Mus musculus Cell division control protein 42 homolog (Cdc42) (entries 1 to 270 of 541)

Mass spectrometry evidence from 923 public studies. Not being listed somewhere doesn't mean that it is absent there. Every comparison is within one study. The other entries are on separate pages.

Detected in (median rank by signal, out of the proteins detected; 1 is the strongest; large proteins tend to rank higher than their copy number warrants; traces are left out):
liver-recruited macrophages; no. 50 of 4600 (1 study)
mast cells; no. 64 of 6600 (1 study)
gonadal white adipocytes; no. 73 of 7600 (1 study)
liver sinusoidal endothelial cells; no. 69 of 6500 (1 study)
macrophages; no. 68 of 5500 (2 studies, 57 to 79)
spinal cord macrophages; no. 100 of 8400 (1 study)
γδT17 cells; no. 110 of 6100 (1 study)
blood myeloid cells; no. 140 of 6000 (1 study)
preosteoclasts; no. 140 of 5600 (1 study)
glomeruli; no. 190 of 9700 (1 study)
bone marrow neutrophils; no. 130 of 3700 (4 studies, 89 to 480)
bone marrow-derived dendritic cells (Mus musculus with Murine coronavirus); no. 110 of 2600 (1 study)
Hoxb8-derived macrophages; no. 160 of 5100 (2 studies, 150 to 160)
J774A.1 cells; no. 170 of 5900 (1 study)
MutuDC cells; no. 180 of 6400 (1 study)
bone marrow monocytes; no. 150 of 4100 (1 study)
bone marrow inflammatory monocytes; no. 200 of 6700 (1 study)
forearm bone; no. 200 of 6400 (1 study)
AML cells; no. 190 of 5600 (1 study)
monocytic MDSCs; no. 110 of 1900 (1 study)
bone marrow-derived macrophages (Mus musculus with Mycobacterium avium); no. 120 of 2100 (1 study)
bone marrow-derived dendritic cells; no. 140 of 2900 (2 studies, 140 to 150)
Hoxb8-derived neutrophils; no. 170 of 3900 (1 study)
blood basophils; no. 180 of 3700 (1 study)
brain endothelial cells; no. 160 of 3100 (7 studies, 69 to 480)
spleen; no. 240 of 6300 (12 studies, middle half 160 to 260)
peritoneal macrophages; no. 250 of 6800 (1 study)
RAW264.7 cells (Mus musculus with Streptococcus suis); no. 160 of 2800 (1 study)
peritoneal mast cells; no. 210 of 4700 (1 study)
pancreatic cancer cells; no. 260 of 7100 (1 study)
stomach; no. 280 of 7700 (3 studies, 270 to 350)
cultured microglia; no. 270 of 7000 (1 study)
hematopoietic progenitor cells; no. 260 of 6600 (1 study)
bEnd.3 cells; no. 230 of 5300 (2 studies, 160 to 310)
IMG microglial cells; no. 290 of 7700 (2 studies, 180 to 390)
hippocampal graft (Homo sapiens with Mus musculus); no. 280 of 7600 (1 study)
ear dermis; no. 140 of 2000 (1 study)
pelvis; no. 260 of 6100 (1 study)
microglia; no. 250 of 5600 (10 studies, middle half 180 to 480)
cancer-associated fibroblasts; no. 250 of 5500 (1 study)
cytotoxic T cells; no. 280 of 6600 (5 studies, 150 to 450)
lung; no. 240 of 5000 (22 studies, middle half 130 to 500)
femur; no. 270 of 6200 (1 study)
marginal zone B cells; no. 240 of 4900 (1 study)
splenic marginal zone B cells; no. 250 of 4900 (1 study)
peritoneal exudate cells; no. 240 of 4700 (1 study)
colon (Mus musculus with Citrobacter rodentium); no. 240 of 4700 (1 study)
calvarial osteoblasts; no. 250 of 4800 (1 study)
natural killer cells; no. 240 of 4600 (2 studies, 210 to 280)
splenic red pulp macrophages; no. 290 of 6400 (1 study)
leukemia stem cells; no. 280 of 6100 (2 studies, 250 to 320)
bone marrow-derived macrophages; no. 220 of 3600 (13 studies, middle half 160 to 400)
back skin dermis; no. 160 of 1900 (1 study)
calvaria; no. 250 of 4600 (1 study)
nucleus pulposus; no. 250 of 4300 (1 study)
thoracic aorta; no. 340 of 7900 (1 study)
naive CD8+ T cells; no. 260 of 4700 (2 studies, 200 to 330)
lineage-negative bone marrow cells; no. 240 of 4000 (1 study)
naive CD4+ T cells; no. 190 of 2300 (2 studies, 140 to 230)
MEF cells; no. 280 of 5100 (1 study)
spleen B cells; no. 310 of 5900 (2 studies, 240 to 380)
thymus; no. 360 of 7800 (3 studies, 320 to 420)
primary neurons; no. 290 of 5000 (2 studies, 200 to 380)
corpus callosum; no. 300 of 5100 (2 studies, 220 to 370)
CD4+ T cells; no. 320 of 6100 (9 studies, middle half 190 to 430)
aortic root; no. 200 of 2400 (1 study)
AML12 cells; no. 270 of 4100 (3 studies, 240 to 760)
dorsal root ganglion; no. 380 of 7900 (3 studies, 320 to 490)
activated B cells; no. 380 of 7800 (2 studies, 310 to 460)
glomerular endothelial cells; no. 280 of 4000 (1 study)
frontal cortex; no. 290 of 4200 (3 studies, 160 to 660)
cardiac endothelial cells; no. 210 of 2100 (1 study)
KP-1 cells; no. 270 of 3600 (1 study)
KPK cells; no. 270 of 3700 (1 study)
tenocytes; no. 360 of 6200 (1 study)
CD8+ T cells; no. 370 of 6500 (15 studies, middle half 280 to 580)
intestinal crypt (Paneth cell-enriched); no. 140 of 1000 (1 study)
alveolar macrophages; no. 290 of 4000 (1 study)
RIL-175 cells; no. 200 of 1900 (1 study)
small intestine; no. 360 of 6000 (2 studies, 220 to 500)
mesangial cells; no. 280 of 3500 (1 study)
intestinal villus; no. 150 of 1000 (1 study)
lung neutrophils; no. 300 of 4000 (2 studies, 160 to 440)
cultured hippocampal neurons; no. 310 of 4400 (1 study)
subcutaneous white adipose tissue; no. 370 of 6100 (3 studies, 360 to 420)
striatum; no. 330 of 4700 (11 studies, middle half 280 to 590)
colon epithelium (Mus musculus with Citrobacter rodentium); no. 380 of 6300 (1 study)
cortical cultures; no. 310 of 4200 (1 study)
podocytes; no. 360 of 5500 (2 studies, 270 to 450)
glomerulus; no. 320 of 4200 (5 studies, 150 to 910)
ventral tegmental area; no. 280 of 3200 (1 study)
liver endothelial cells; no. 320 of 4100 (1 study)
kidney glomerulus; no. 470 of 8800 (1 study)
immortalized bone marrow-derived macrophages; no. 330 of 4300 (4 studies, 100 to 390)
C2C12 cells; no. 390 of 6100 (2 studies, 260 to 520)
CGR8 cells; no. 400 of 6000 (1 study)
activated T cells; no. 250 of 2300 (1 study)
osteoclasts; no. 300 of 3400 (1 study)
BMA3.1A7 cells; no. 390 of 5500 (1 study)
oocytes and preimplantation embryos; no. 270 of 2600 (1 study)
gastric epithelial cells; no. 350 of 4400 (1 study)
RAW264.7 cells; no. 320 of 3800 (6 studies, 200 to 400)
large intestine; no. 460 of 7300 (1 study)
embryonic fibroblasts; no. 370 of 4800 (26 studies, middle half 320 to 610)
olfactory bulb; no. 330 of 3600 (3 studies, 260 to 790)
renal proximal tubule cells; no. 240 of 2000 (1 study)
hepatoma cells; no. 510 of 8600 (1 study)
circle of Willis; no. 350 of 4000 (1 study)
Th2 cells; no. 470 of 7200 (2 studies, 340 to 590)
mIMCD-3 cells; no. 400 of 5100 (2 studies, 240 to 560)
intestinal epithelial cells; no. 480 of 7300 (1 study)
gonadal adipose tissue; no. 450 of 6400 (1 study)
GT1-7 cells; no. 340 of 3700 (1 study)
pancreatic islets; no. 420 of 5500 (7 studies, 190 to 910)
C2C12 myotubes; no. 350 of 3700 (4 studies, 310 to 630)
intestine; no. 500 of 7600 (3 studies, 460 to 720)
small cell lung cancer cells; no. 440 of 5700 (1 study)
iKras PDAC cells; no. 410 of 5100 (1 study)
sciatic nerve; no. 430 of 5500 (6 studies, 200 to 870)
T-cell blasts; no. 370 of 4100 (1 study)
CLU177 cells; no. 380 of 4100 (1 study)
activated splenocytes; no. 420 of 5000 (1 study)
forepaw; no. 350 of 3500 (1 study)
embryonic cerebral cortex; no. 480 of 6200 (2 studies, 280 to 680)
cerebral cortex; no. 410 of 4400 (16 studies, middle half 330 to 580)
pericytes; no. 440 of 5000 (1 study)
bronchoalveolar lavage fluid; no. 270 of 1900 (2 studies, 190 to 350)
synovial fluid; no. 270 of 2000 (1 study)
prostate; no. 340 of 3100 (2 studies, 320 to 370)
cortical cultures (Mus musculus with Human alphaherpesvirus 1); no. 400 of 4100 (1 study)
induced regulatory T cells; no. 390 of 3800 (1 study)
granulosa cells; no. 360 of 3200 (1 study)
splenic CD4+ T cells; no. 260 of 1700 (1 study)
Hoxb8 progenitor cells; no. 440 of 4800 (1 study)
cortico-hippocampal neurons; no. 400 of 3800 (1 study)
cortical thymic epithelial cells; no. 350 of 2900 (1 study)
fetal liver HSPCs; no. 400 of 3800 (1 study)
hippocampal neurons; no. 560 of 7300 (2 studies, 360 to 760)
colon epithelial cells; no. 450 of 4700 (5 studies, 280 to 1000)
Hoxb8-FL cells; no. 340 of 2600 (1 study)
aorta; no. 350 of 2800 (6 studies, 180 to 820)
pancreas; no. 550 of 7000 (3 studies, 460 to 850)
neural stem cells; no. 400 of 3600 (4 studies, 220 to 530)
primary myoblasts; no. 470 of 5000 (2 studies, 310 to 640)
bone marrow; no. 340 of 2600 (5 studies, 150 to 470)
Neuro-2a cells; no. 480 of 5200 (4 studies, 430 to 700)
hypothalamus; no. 420 of 3900 (9 studies, middle half 330 to 470)
Ba/F3 cells; no. 470 of 4900 (3 studies, 370 to 510)
back skin; no. 400 of 3600 (1 study)
bone marrow pro/pre-B cells; no. 440 of 4200 (1 study)
3T3-L1 adipocytes; no. 370 of 3000 (1 study)
skin; no. 350 of 2600 (4 studies, 280 to 420)
cortical neurons; no. 480 of 4900 (9 studies, middle half 350 to 610)
germinal vesicle oocytes; no. 430 of 3800 (2 studies, 370 to 480)
intestinal dendritic cells; no. 170 of 580 (1 study)
Pfa1 embryonic fibroblasts; no. 310 of 1900 (1 study)
cardiac outflow tract; no. 560 of 6200 (1 study)
brainstem; no. 500 of 5000 (2 studies, 450 to 540)
brain; no. 470 of 4400 (47 studies, middle half 300 to 710)
prefrontal cortex; no. 530 of 5600 (4 studies, 240 to 980)
BV-2 cells; no. 550 of 6000 (5 studies, 300 to 1800)
cerebellum; no. 430 of 3600 (11 studies, middle half 300 to 680)
intestinal juice; no. 140 of 360 (1 study)
right atrium; no. 530 of 5500 (2 studies, 510 to 560)
Paneth cells (Mus musculus with Salmonella enterica); no. 490 of 4600 (1 study)
Pfa1 cells; no. 460 of 4100 (1 study)
blood progenitor cells; no. 660 of 8300 (1 study)
B16-F10 cells; no. 620 of 7400 (1 study)
Y1 cells; no. 430 of 3400 (1 study)
Paneth cells; no. 500 of 4600 (1 study)
superior mesenteric artery; no. 360 of 2400 (1 study)
epididymal white adipose tissue; no. 520 of 4800 (5 studies, 83 to 640)
tear fluid; no. 270 of 1300 (2 studies, 230 to 320)
neural progenitor cells; no. 510 of 4600 (2 studies, 400 to 620)
bone marrow stromal cells; no. 210 of 800 (1 study)
Hepa 1-6 cells; no. 590 of 6100 (2 studies, 240 to 950)
cecum; no. 500 of 4200 (1 study)
E0771 cells; no. 590 of 6000 (1 study)
peripheral nerve; no. 420 of 2900 (1 study)
full-grown oocytes; no. 430 of 3200 (2 studies, 340 to 530)
lung adenocarcinoma cells; no. 570 of 5500 (1 study)
CT26 cells; no. 350 of 2100 (1 study)
NIH-3T3 cells; no. 520 of 4600 (8 studies, middle half 500 to 1100)
intestinal organoids; no. 530 of 4600 (3 studies, 410 to 700)
pulmonary artery smooth muscle cells; no. 370 of 2200 (1 study)
hippocampus; no. 500 of 4100 (46 studies, middle half 330 to 750)
mixed forebrain culture; no. 460 of 3300 (1 study)
saliva; no. 410 of 2700 (1 study)
ovary; no. 660 of 6900 (2 studies, 440 to 880)
lymph node fibroblastic reticular cells; no. 420 of 2800 (1 study)
lens; no. 450 of 3100 (2 studies, 420 to 470)
dentate gyrus; no. 500 of 3800 (2 studies, 230 to 770)
lens fiber cells; no. 390 of 2300 (1 study)
astrocytes; no. 680 of 6800 (2 studies, 480 to 870)
distal colon; no. 630 of 6000 (1 study)
ileum; no. 490 of 3600 (2 studies, 390 to 600)
kidney; no. 570 of 4800 (28 studies, middle half 400 to 800)
MPC3 cells; no. 420 of 2500 (1 study)
suprachiasmatic nucleus; no. 320 of 1500 (1 study)
cortical GFP-negative cells; no. 520 of 3900 (2 studies, 480 to 560)
skin fibroblasts; no. 610 of 5400 (1 study)
left atrium; no. 610 of 5300 (2 studies, 560 to 660)
preMegE bone marrow progenitors; no. 550 of 4200 (1 study)
neuroblastoma tumor; no. 770 of 8200 (2 studies, 670 to 870)
retinal progenitor cells; no. 580 of 4700 (1 study)
myeloid-derived suppressor cells; no. 160 of 340 (1 study)
somites; no. 740 of 7500 (1 study)
colon; no. 490 of 3300 (12 studies, middle half 410 to 580)
preCFU-E bone marrow progenitors; no. 570 of 4400 (1 study)
posterior presomitic mesoderm; no. 740 of 7400 (1 study)
anterior presomitic mesoderm; no. 750 of 7500 (1 study)
spinal cord; no. 500 of 3300 (6 studies, 300 to 1400)
motor cortex; no. 400 of 2100 (1 study)
blastocyst; no. 570 of 4200 (5 studies, 210 to 1200)
embryo head; no. 760 of 7400 (1 study)
right ventricle; no. 610 of 4800 (4 studies, 510 to 660)
cortex; no. 450 of 2500 (5 studies, 270 to 1100)
oocytes; no. 400 of 2000 (8 studies, middle half 360 to 480)
medial prefrontal cortex; no. 440 of 2400 (1 study)
spinal cord stem cell cultures; no. 640 of 4900 (1 study)
T cells; no. 650 of 5100 (4 studies, 400 to 2100)
urine; no. 330 of 1300 (2 studies, 310 to 350)
pancreatic cancer organoids; no. 660 of 5100 (1 study)
head; no. 710 of 5800 (1 study)
pancreatic epithelial cells; no. 680 of 5400 (1 study)
soleus muscle; no. 550 of 3500 (8 studies, middle half 440 to 770)
metaphase II oocytes; no. 390 of 1600 (1 study)
nucleus accumbens; no. 400 of 1700 (4 studies, 240 to 430)
EpH4 cells; no. 410 of 1800 (1 study)
thalamus; no. 700 of 5200 (2 studies, 400 to 1000)
Purkinje cells; no. 500 of 2600 (1 study)
retina; no. 660 of 4400 (13 studies, middle half 420 to 1000)
pluripotent stem cells; no. 830 of 7000 (1 study)
LM3 cells; no. 760 of 5800 (1 study)
hippocampal slice culture; no. 420 of 1800 (1 study)
cerebral microvessels; no. 480 of 2300 (1 study)
muscle stem cells; no. 770 of 5900 (2 studies, 710 to 840)
proximal colon; no. 790 of 5900 (1 study)
C2C12 myoblasts; no. 420 of 1700 (1 study)
small mesenteric artery; no. 340 of 1100 (1 study)
subcutaneous adipose tissue; no. 820 of 6200 (2 studies, 260 to 1400)
small intestine epithelium; no. 680 of 4200 (2 studies, 310 to 1000)
left ventricle; no. 710 of 4700 (6 studies, 490 to 900)
testis; no. 770 of 5500 (8 studies, middle half 710 to 980)
lung tumor; no. 780 of 5500 (1 study)
brown adipose tissue; no. 650 of 3800 (12 studies, middle half 420 to 770)
pre-B cells; no. 580 of 3000 (2 studies, 480 to 680)
mini-oocytes; no. 820 of 6000 (1 study)
lung endothelial cells; no. 320 of 900 (1 study)
MII oocytes; no. 770 of 5200 (3 studies, 430 to 2200)
fibroblasts; no. 860 of 6400 (2 studies, 680 to 1000)
reprogrammed hepatocytes; no. 660 of 3800 (1 study)
4-cell embryo; no. 490 of 2000 (3 studies, 420 to 670)
embryonic stem cells; no. 760 of 4900 (26 studies, middle half 650 to 1000)
medial forebrain bundle; no. 420 of 1500 (1 study)
2-cell embryo; no. 480 of 1800 (2 studies, 460 to 490)
B cells; no. 870 of 6000 (3 studies, 140 to 1400)
immortalized macrophages; no. 660 of 3400 (2 studies, 350 to 960)
colon enterocytes; no. 440 of 1500 (1 study)
flexor digitorum brevis muscle; no. 460 of 1700 (1 study)
visceral adipose tissue; no. 910 of 6300 (2 studies, 210 to 1600)
skeletal muscle; no. 650 of 3200 (16 studies, middle half 550 to 990)
cornea; no. 360 of 1000 (2 studies, 210 to 520)
kidney tubules; no. 900 of 6100 (2 studies, 780 to 1000)
forebrain; no. 790 of 4700 (2 studies, 570 to 1000)
PMJ2-R cells; no. 220 of 370 (1 study)
spleen T cells; no. 670 of 3300 (1 study)
cortical neurons (Mus musculus with West Nile virus); no. 820 of 4800 (1 study)
neural retina; no. 930 of 6200 (2 studies, 260 to 1600)
lung fibroblasts; no. 1000 of 7100 (1 study)